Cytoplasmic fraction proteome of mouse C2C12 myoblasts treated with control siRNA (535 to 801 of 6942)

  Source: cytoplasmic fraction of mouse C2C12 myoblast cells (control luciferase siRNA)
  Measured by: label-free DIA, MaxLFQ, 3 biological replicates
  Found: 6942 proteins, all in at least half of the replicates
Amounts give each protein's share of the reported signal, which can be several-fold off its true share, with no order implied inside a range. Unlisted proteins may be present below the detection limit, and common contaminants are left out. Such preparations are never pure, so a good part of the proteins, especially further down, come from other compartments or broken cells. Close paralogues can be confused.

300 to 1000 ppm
gene	protein_id	description	known_location
Aacs	Q9D2R0	Acetoacetyl-CoA synthetase	cytoplasm and cytosol
Acadm	P45952	Medium-chain specific acyl-CoA dehydrogenase, mitochondrial	mitochondrion
Acly	Q91V92	ATP-citrate synthase	cytoplasm and cytosol
Acp1	Q9D358	Low molecular weight phosphotyrosine protein phosphatase	cytoplasm
Acta1	P68134	Actin, alpha skeletal muscle	cytoplasm and cytoskeleton
Actr3	Q99JY9	Actin-related protein 3	cytoplasm and cytoskeleton
Aip	O08915	AH receptor-interacting protein	cytoplasm
Ak1	Q9R0Y5	Adenylate kinase isoenzyme 1	cytoplasm
Ak2	Q9WTP6	Adenylate kinase 2, mitochondrial	mitochondrion
Akr1a1	Q9JII6	Aldo-keto reductase family 1 member A1	cytoplasm and cytosol
Alad	P10518	Delta-aminolevulinic acid dehydratase	cytoplasm and cytosol
Aldh18a1	Q9Z110	Delta-1-pyrroline-5-carboxylate synthase	mitochondrion
Anxa8	O35640	Annexin A8	
Ap2b1	Q9DBG3	AP-2 complex subunit beta	cell membrane and membrane
Apex1	P28352	DNA repair nuclease/redox regulator APEX1	nucleus and nucleolus
Arf4	P61750	ADP-ribosylation factor 4	Golgi and membrane
Arhgap1	Q5FWK3	Rho GTPase-activating protein 1	cytoplasm
Arl6ip5	Q8R5J9	PRA1 family protein 3	endoplasmic reticulum and cell membrane
Arpc1b	Q9WV32	Actin-related protein 2/3 complex subunit 1B	cytoplasm and cytoskeleton
Arpc2	Q9CVB6	Actin-related protein 2/3 complex subunit 2	cytoplasm and cytoskeleton
Atp5mf	P56135	ATP synthase F(0) complex subunit f, mitochondrial	mitochondrion
Atp5mg	Q9CPQ8	ATP synthase F(0) complex subunit g, mitochondrial	mitochondrion
Atp5pb	Q9CQQ7	ATP synthase peripheral stalk subunit b, mitochondrial	mitochondrion
Atxn10	P28658	Ataxin-10	cytoplasm and perinuclear region
Bcat1	P24288	Branched-chain-amino-acid aminotransferase, cytosolic	cytoplasm
Blmh	Q8R016	Bleomycin hydrolase	cytoplasm and cytoplasmic granule
Bzw2	Q91VK1	eIF5-mimic protein 1	cytoplasm
Ca8	P28651	Carbonic anhydrase-related protein	
Caprin1	Q60865	Caprin-1	cytoplasm and cytoplasmic ribonucleoprotein granule
Cast	P51125	Calpastatin	
Cat	P24270	Catalase	peroxisome
Ckap5	A2AGT5	Cytoskeleton-associated protein 5	cytoplasm and cytoskeleton
Cnbp	P53996	CCHC-type zinc finger nucleic acid binding protein	nucleus and cytoplasm
Cndp2	Q9D1A2	Cytosolic non-specific dipeptidase	cytoplasm
Copb2	O55029	Coatomer subunit beta'	cytoplasm and cytosol
Cpne2	P59108	Copine-2	cytoplasm and nucleus
Csde1	Q91W50	Cold shock domain-containing protein E1	cytoplasm and stress granule
Csnk2a1	Q60737	Casein kinase II subunit alpha	nucleus
Csrp2	P97314	Cysteine and glycine-rich protein 2	nucleus
Ctnna1	P26231	Catenin alpha-1	cytoplasm and cytoskeleton
Ctsz	Q9WUU7	Cathepsin Z	lysosome
Dbnl	Q62418	Drebrin-like protein	cytoplasm and cytoskeleton
Dctn1	O08788	Dynactin subunit 1	cytoplasm and cytoskeleton
Dctn2	Q99KJ8	Dynactin subunit 2	cytoplasm and cytoskeleton
Dpp3	Q99KK7	Dipeptidyl peptidase 3	cytoplasm and cytosol
Dynll1	P63168	Dynein light chain 1, cytoplasmic	cytoplasm and cytoskeleton
Eif3f	Q9DCH4	Eukaryotic translation initiation factor 3 subunit F	cytoplasm
Eif3h	Q91WK2	Eukaryotic translation initiation factor 3 subunit H	cytoplasm
Eif5	P59325	Eukaryotic translation initiation factor 5	cytoplasm
Eif5b	Q05D44	Eukaryotic translation initiation factor 5B	cytoplasm
Emd	O08579	Emerin	nucleus
Erp29	P57759	Endoplasmic reticulum resident protein 29	endoplasmic reticulum and melanosome
Fdps	Q920E5	Farnesyl pyrophosphate synthase	cytoplasm
Fkbp3	Q62446	Peptidyl-prolyl cis-trans isomerase FKBP3	nucleus
Flii	Q9JJ28	Protein flightless-1 homolog	nucleus and cytoplasm
Galk1	Q9R0N0	Galactokinase	
Glo1	Q9CPU0	Lactoylglutathione lyase	
Gls	D3Z7P3	Glutaminase kidney isoform, mitochondrial	mitochondrion and cytoplasm
Gna11	P21278	Guanine nucleotide-binding protein subunit alpha-11	cell membrane and cytoplasm
Got1	P05201	Aspartate aminotransferase, cytoplasmic	cytoplasm
Gss	P51855	Glutathione synthetase	
Gsta4	P24472	Glutathione S-transferase A4	cytoplasm
Hadhb	Q99JY0	Trifunctional enzyme subunit beta, mitochondrial	mitochondrion and endoplasmic reticulum
Hars1	Q61035	Histidine--tRNA ligase, cytoplasmic	cytoplasm
Hdgf	P51859	Hepatoma-derived growth factor	nucleus and cytoplasm
Hk2	O08528	Hexokinase-2	mitochondrion and cytoplasm
Hmgb3	O54879	High mobility group protein B3	nucleus and chromosome
Hnrnpd	Q60668	Heterogeneous nuclear ribonucleoprotein D0	nucleus and cytoplasm
Hnrnpu	Q8VEK3	Heterogeneous nuclear ribonucleoprotein U	nucleus and chromosome
Hpcal1	P62748	Hippocalcin-like protein 1	membrane
Hprt1	P00493	Hypoxanthine-guanine phosphoribosyltransferase	cytoplasm
Hspa4l	P48722	Heat shock 70 kDa protein 4L	cytoplasm and nucleus
Hsph1	Q61699	Heat shock protein 105 kDa	cytoplasm and nucleus
Impdh2	P24547	Inosine-5'-monophosphate dehydrogenase 2	cytoplasm and nucleus
Klc1	O88447	Kinesin light chain 1	cell projection and growth cone
Lims1	Q99JW4	LIM and senescent cell antigen-like-containing domain protein 1	cell junction and focal adhesion
Lrp1	Q91ZX7	Prolow-density lipoprotein receptor-related protein 1	cell membrane and membrane
Lta4h	P24527	Leukotriene A-4 hydrolase	cytoplasm
Luc7l2	Q7TNC4	Putative RNA-binding protein Luc7-like 2	nucleus and nucleoplasm
Map1b	P14873	Microtubule-associated protein 1B	cytoplasm and cytoskeleton
Map1lc3b	Q9CQV6	Microtubule-associated protein 1 light chain 3 beta	cytoplasmic vesicle and autophagosome membrane
Mapk3	Q63844	Mitogen-activated protein kinase 3	cytoplasm and nucleus
Mcm2	P97310	DNA replication licensing factor MCM2	nucleus and chromosome
Me2	Q99KE1	NAD-dependent malic enzyme, mitochondrial	mitochondrion
Mesd	Q9ERE7	LRP chaperone MESD	endoplasmic reticulum
Mob1b/Mob1a	Q8BPB0	MOB kinase activator 1B	cytoplasm and nucleus
Myh10	Q61879	Myosin-10	cell projection and lamellipodium
Ndufs1	Q91VD9	NADH-ubiquinone oxidoreductase 75 kDa subunit, mitochondrial	mitochondrion
Nfix	P70257	Nuclear factor 1 X-type	nucleus
Npepps	Q11011	Puromycin-sensitive aminopeptidase	cytoplasm and cytosol
Ogdh	Q60597	2-oxoglutarate dehydrogenase complex component E1	mitochondrion and nucleus
P4ha1	Q60715	Prolyl 4-hydroxylase subunit alpha-1	endoplasmic reticulum
Pafah1b3	Q61205	Platelet-activating factor acetylhydrolase IB subunit alpha1	cytoplasm
Pak2	Q8CIN4	Serine/threonine-protein kinase PAK 2	cytoplasm and nucleus
Parp1	P11103	Poly [ADP-ribose] polymerase 1	chromosome and nucleus
Pdap1	Q3UHX2	28 kDa heat- and acid-stable phosphoprotein	
Pdcd6ip	Q9WU78	Programmed cell death 6-interacting protein	cytoplasm and cytosol
Pdcl3	Q8BVF2	Phosducin-like protein 3	cytoplasm and perinuclear region
Pfkl	P12382	ATP-dependent 6-phosphofructokinase, liver type	cytoplasm
Pitpna	P53810	Phosphatidylinositol transfer protein alpha isoform	cytoplasm and nucleus
Pld3	O35405	5'-3' exonuclease PLD3	endoplasmic reticulum and lysosome
Plin3	Q9DBG5	Perilipin-3	lipid droplet and endosome membrane
Por	P37040	NADPH--cytochrome P450 reductase	endoplasmic reticulum
Prdx3	P20108	Thioredoxin-dependent peroxide reductase, mitochondrial	mitochondrion and cytoplasm
Prkaca	P05132	cAMP-dependent protein kinase catalytic subunit alpha	cytoplasm and cell membrane
Prmt1	Q9JIF0	Protein arginine N-methyltransferase 1	nucleus and nucleoplasm
Prmt5	Q8CIG8	Protein arginine N-methyltransferase 5	cytoplasm and nucleus
Psma2	P49722	Proteasome subunit alpha type-2	cytoplasm and nucleus
Psma3	O70435	Proteasome subunit alpha type-3	cytoplasm and nucleus
Psmb1	O09061	Proteasome subunit beta type-1	cytoplasm and nucleus
Psmb2	Q9R1P3	Proteasome subunit beta type-2	cytoplasm and nucleus
Psmb5	O55234	Proteasome subunit beta type-5	cytoplasm and nucleus
Psmc2	P46471	26S proteasome regulatory subunit 7	cytoplasm
Psmd12	Q9D8W5	26S proteasome non-ATPase regulatory subunit 12	
Psmd14	O35593	26S proteasome non-ATPase regulatory subunit 14	
Psmd2	Q8VDM4	26S proteasome non-ATPase regulatory subunit 2	
Psmd4	O35226	26S proteasome non-ATPase regulatory subunit 4	
Psmd7	P26516	26S proteasome non-ATPase regulatory subunit 7	
Psmd8	Q9CX56	26S proteasome non-ATPase regulatory subunit 8	
Ptbp1	P17225	Polypyrimidine tract-binding protein 1	nucleus
Pttg1ip	Q8R143	Pituitary tumor-transforming gene 1 protein-interacting protein	cell membrane and cytoplasm
Rab18	P35293	Ras-related protein Rab-18	endoplasmic reticulum and Golgi
Rps21	Q9CQR2	Small ribosomal subunit protein eS21	cytoplasm and cytosol
Rps28	P62858	Small ribosomal subunit protein eS28	cytoplasm and cytosol
Rsu1	Q01730	Ras suppressor protein 1	
Rtn3	Q9ES97	Reticulon-3	endoplasmic reticulum and Golgi
Ruvbl1	P60122	RuvB-like 1	nucleus and nucleoplasm
S100a11	P50543	Protein S100-A11	cytoplasm and nucleus
Scpep1	Q920A5	Retinoid-inducible serine carboxypeptidase	secreted
Sdhb	Q9CQA3	Succinate dehydrogenase [ubiquinone] iron-sulfur subunit, mitochondrial	mitochondrion
Sec13	Q9D1M0	Protein SEC13 homolog	cytoplasmic vesicle and copii-coated vesicle membrane
Sgpl1	Q8R0X7	Sphingosine-1-phosphate lyase 1	endoplasmic reticulum
Snx2	Q9CWK8	Sorting nexin-2	early endosome membrane and cell projection
Snx3	O70492	Sorting nexin-3	early endosome and cytoplasmic vesicle
Sptan1	P16546	Spectrin alpha chain, non-erythrocytic 1	cytoplasm and cytoskeleton
Sri	Q6P069	Sorcin	cytoplasm and sarcoplasmic reticulum membrane
Srsf1	Q6PDM2	Serine/arginine-rich splicing factor 1	cytoplasm and nucleus
Srsf3	P84104	Serine/arginine-rich splicing factor 3	nucleus and cytoplasm
Ssr4	Q62186	Translocon-associated protein subunit delta	endoplasmic reticulum
Sucla2	Q9Z2I9	Succinate--CoA ligase [ADP-forming] subunit beta, mitochondrial	mitochondrion
Sugt1	Q9CX34	Protein SGT1 homolog	cytoplasm and nucleus
Tardbp	Q921F2	TAR DNA-binding protein 43	nucleus and cytoplasm
Tecr	Q9CY27	Very-long-chain enoyl-CoA reductase	endoplasmic reticulum
Tnpo1	Q8BFY9	Transportin-1	cytoplasm and nucleus
Tpm2	P58774	Tropomyosin beta chain	cytoplasm and cytoskeleton
Tpp2	Q64514	Tripeptidyl-peptidase 2	cytoplasm and nucleus
Tppp3	Q9CRB6	Tubulin polymerization-promoting protein family member 3	cytoplasm and cytoskeleton
Trim28	Q62318	Transcription intermediary factor 1-beta	nucleus
Tsn	Q62348	Translin	cytoplasm and nucleus
Tubb3	Q9ERD7	Tubulin beta-3 chain	cytoplasm and cytoskeleton
Txnl1	Q8CDN6	Thioredoxin-like protein 1	cytoplasm and nucleus
U2af1	Q9D883	Splicing factor U2AF 35 kDa subunit	nucleus
Ube2m	P61082	NEDD8-conjugating enzyme Ubc12	
Ugp2	Q91ZJ5	UTP--glucose-1-phosphate uridylyltransferase	cytoplasm
Vps26a	P40336	Vacuolar protein sorting-associated protein 26A	cytoplasm and endosome membrane
Xpnpep1	Q6P1B1	Xaa-Pro aminopeptidase 1	cytoplasm and cytosol
Ybx3	Q9JKB3	Y-box-binding protein 3	cytoplasm and nucleus

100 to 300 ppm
gene	protein_id	description	known_location
Acadvl	P50544	Very long-chain specific acyl-CoA dehydrogenase, mitochondrial	mitochondrion
Aimp1	P31230	Aminoacyl tRNA synthase complex-interacting multifunctional protein 1	nucleus and cytoplasm
Aimp2	Q8R010	Aminoacyl tRNA synthase complex-interacting multifunctional protein 2	cytoplasm and cytosol
Ak3	Q9WTP7	GTP:AMP phosphotransferase AK3, mitochondrial	mitochondrion
Akr1b8	P45377	Aldose reductase-related protein 2	cytoplasm
Anxa11	P97384	Annexin A11	cytoplasm and melanosome
Arl8b	Q9CQW2	ADP-ribosylation factor-like protein 8B	late endosome membrane and lysosome
Atp2a2	O55143	Sarcoplasmic/endoplasmic reticulum calcium ATPase 2	endoplasmic reticulum and sarcoplasmic reticulum membrane
Atp2b1	G5E829	Plasma membrane calcium-transporting ATPase 1	cell membrane and basolateral cell membrane
Bag6	Q9Z1R2	Large proline-rich protein BAG6	cytoplasm and cytosol
Bin1	O08539	Myc box-dependent-interacting protein 1	nucleus and cytoplasm
Bub3	Q9WVA3	Mitotic checkpoint protein BUB3	nucleus and chromosome
Capza1	P47753	F-actin-capping protein subunit alpha-1	cytoplasm and cytoskeleton
Cdc37	Q61081	Hsp90 co-chaperone Cdc37	cytoplasm
Cep104	Q80V31	Centrosomal protein of 104 kDa	cell projection and cilium
Cfl2	P45591	Cofilin-2	nucleus and cytoplasm
Ckap4	Q8BMK4	Cytoskeleton-associated protein 4	endoplasmic reticulum and cell membrane
Ckb	Q04447	Creatine kinase B-type	cytoplasm and cytosol
Copg1	Q9QZE5	Coatomer subunit gamma-1	cytoplasm and cytosol
Cpne1	Q8C166	Copine-1	nucleus and cytoplasm
Crocc	Q8CJ40	Rootletin	cytoplasm and cytoskeleton
Csk	P41241	Tyrosine-protein kinase CSK	cytoplasm and cell membrane
Cttn	Q60598	Src substrate cortactin	cytoplasm and cytoskeleton
Cyrib	Q921M7	CYFIP-related Rac1 interactor B	membrane and mitochondrion
Dnpep	Q9Z2W0	Aspartyl aminopeptidase	cytoplasm
Drg1	P32233	Developmentally-regulated GTP-binding protein 1	nucleus and cytoplasm
Eif2b2	Q99LD9	Translation initiation factor eIF2B subunit beta	cytoplasm and cytosol
Eif3b	Q8JZQ9	Eukaryotic translation initiation factor 3 subunit B	cytoplasm and stress granule
Eif3g	Q9Z1D1	Eukaryotic translation initiation factor 3 subunit G	cytoplasm and nucleus
Eif3i	Q9QZD9	Eukaryotic translation initiation factor 3 subunit I	cytoplasm
Eif4b	Q8BGD9	Eukaryotic translation initiation factor 4B	
Eif4e	P63073	Eukaryotic translation initiation factor 4E	cytoplasm and p-body
Farsb	Q9WUA2	Phenylalanine--tRNA ligase beta subunit	cytoplasm
Fen1	P39749	Flap endonuclease 1	nucleus and nucleolus
Fn1	P11276	Fibronectin	secreted and extracellular space
Fth1	P09528	Ferritin heavy chain	cytoplasm and cytoplasmic vesicle
Fubp1	Q91WJ8	Far upstream element-binding protein 1	nucleus
Gcn1	E9PVA8	Stalled ribosome sensor GCN1	cytoplasm
Gps1	Q99LD4	COP9 signalosome complex subunit 1	cytoplasm and nucleus
Gspt1	Q8R050	Eukaryotic peptide chain release factor GTP-binding subunit ERF3A	
H2az1/H2az2	P0C0S6	Histone H2A.Z	nucleus and chromosome
H2bc7/H2bc14/H2bc3/…	P10853	Histone H2B type 1-F/J/L	nucleus and chromosome
Hnrnpl	Q8R081	Heterogeneous nuclear ribonucleoprotein L	nucleus and nucleoplasm
Hnrnpll	Q921F4	Heterogeneous nuclear ribonucleoprotein L-like	
Impa1	O55023	Inositol monophosphatase 1	cytoplasm
Isyna1	Q9JHU9	Inositol-3-phosphate synthase 1	cytoplasm
Khdrbs1	Q60749	KH domain-containing, RNA-binding, signal transduction-associated protein 1	nucleus and cytoplasm
Lbr	Q3U9G9	Delta(14)-sterol reductase LBR	nucleus and cytoplasm
Mcm6	P97311	DNA replication licensing factor MCM6	nucleus and chromosome
Mlec	Q6ZQI3	Malectin	endoplasmic reticulum
Mpdu1	Q9R0Q9	Mannose-P-dolichol utilization defect 1 protein	membrane
Mtdh	Q80WJ7	Protein LYRIC	endoplasmic reticulum and nucleus
Mvp	Q9EQK5	Major vault protein	cytoplasm and nucleus
Naa50	Q6PGB6	N-alpha-acetyltransferase 50	cytoplasm and nucleus
Nap1l4	Q78ZA7	Nucleosome assembly protein 1-like 4	nucleus and cytoplasm
Nipsnap3b	Q9CQE1	Protein NipSnap homolog 3B	cytoplasm and cytosol
Nln	Q91YP2	Neurolysin, mitochondrial	mitochondrion and cytoplasm
Nmt1	O70310	Glycylpeptide N-tetradecanoyltransferase 1	cytoplasm and cytosol
Nsdhl	Q9R1J0	Sterol-4-alpha-carboxylate 3-dehydrogenase, decarboxylating	endoplasmic reticulum and lipid droplet
Nsfl1c	Q9CZ44	NSFL1 cofactor p47	nucleus and Golgi
Nup155	Q99P88	Nuclear pore complex protein Nup155	nucleus and nuclear pore complex
Nutf2	P61971	Nuclear transport factor 2	cytoplasm and cytosol
Osbpl9	A2A8Z1	Oxysterol-binding protein-related protein 9	late endosome membrane and Golgi
Pafah1b1	P63005	Platelet-activating factor acetylhydrolase IB subunit beta	cytoplasm and cytoskeleton
Pck2	Q8BH04	Phosphoenolpyruvate carboxykinase [GTP], mitochondrial	mitochondrion
Pdha1	P35486	Pyruvate dehydrogenase E1 component subunit alpha, somatic form, mitochondrial	mitochondrion
Pdhb	Q9D051	Pyruvate dehydrogenase E1 component subunit beta, mitochondrial	mitochondrion
Pgls	Q9CQ60	6-phosphogluconolactonase	cytoplasm
Plpbp	Q9Z2Y8	Pyridoxal phosphate homeostasis protein	
Pmm2	Q9Z2M7	Phosphomannomutase 2	cytoplasm
Pms2	P54279	Mismatch repair endonuclease PMS2	nucleus
Ppic	P30412	Peptidyl-prolyl cis-trans isomerase C	cytoplasm
Prkcsh	O08795	Glucosidase 2 subunit beta	endoplasmic reticulum
Prpf19	Q99KP6	Pre-mRNA-processing factor 19	nucleus and nucleoplasm
Psap	Q61207	Prosaposin	secreted and lysosome
Psmd1	Q3TXS7	26S proteasome non-ATPase regulatory subunit 1	
Psmd5	Q8BJY1	26S proteasome non-ATPase regulatory subunit 5	
Psme1	P97371	Proteasome activator complex subunit 1	
Ptgr1	Q91YR9	Prostaglandin reductase 1	cytoplasm
Ptpa	P58389	Serine/threonine-protein phosphatase 2A activator	cytoplasm and nucleus
Pygb	Q8CI94	Glycogen phosphorylase, brain form	
Qars1	Q8BML9	Glutamine--tRNA ligase	cytoplasm and cytosol
Qki	Q9QYS9	KH domain-containing RNA-binding protein QKI	cytoplasm and nucleus
Rangap1	P46061	Ran GTPase-activating protein 1	cytoplasm and nucleus
Rap1a	P62835	Ras-related protein Rap-1A	cell membrane and cell junction
Rbm39	Q8VH51	RNA-binding protein 39	nucleus
Rcn1	Q05186	Reticulocalbin-1	endoplasmic reticulum
Rras2	P62071	Ras-related protein R-Ras2	cell membrane and Golgi
Rtcb	Q99LF4	RNA-splicing ligase RtcB homolog	nucleus and cytoplasm
Scaf8	Q6DID3	SR-related and CTD-associated factor 8	nucleus
Sec24d	Q6NXL1	Sec24-related gene family, member D (S. cerevisiae)	
Sec61a1	P61620	Protein transport protein Sec61 subunit alpha isoform 1	endoplasmic reticulum
Serpinb9b	Q9DAV6	R86	
Slc44a2	Q8BY89	Choline transporter-like protein 2	cell membrane and mitochondrion
Spr	Q64105	Sepiapterin reductase	cytoplasm
Sptbn1	Q62261	Spectrin beta chain, non-erythrocytic 1	cytoplasm and cytoskeleton
Srp68	Q8BMA6	Signal recognition particle subunit SRP68	cytoplasm and nucleus
Srprb	P47758	Signal recognition particle receptor subunit beta	endoplasmic reticulum
Ssrp1	Q08943	FACT complex subunit SSRP1	nucleus and chromosome
Stmn2	P55821	Stathmin-2	cytoplasm and perinuclear region
Stt3a	P46978	Dolichyl-diphosphooligosaccharide--protein glycosyltransferase subunit STT3A	endoplasmic reticulum
Stub1	Q9WUD1	E3 ubiquitin-protein ligase CHIP	cytoplasm and nucleus
Tkt	P40142	Transketolase	
Tm9sf3	Q9ET30	Transmembrane 9 superfamily member 3	membrane
Txndc12	Q9CQU0	Thioredoxin domain-containing protein 12	endoplasmic reticulum
Uba2	Q9Z1F9	SUMO-activating enzyme subunit 2	cytoplasm and nucleus
Ufd1	P70362	Ubiquitin recognition factor in ER-associated degradation protein 1	nucleus and cytoplasm
Umps	P13439	Uridine 5'-monophosphate synthase	
Upf1	Q9EPU0	Regulator of nonsense transcripts 1	cytoplasm and p-body
Vwa5a	Q99KC8	von Willebrand factor A domain-containing protein 5A	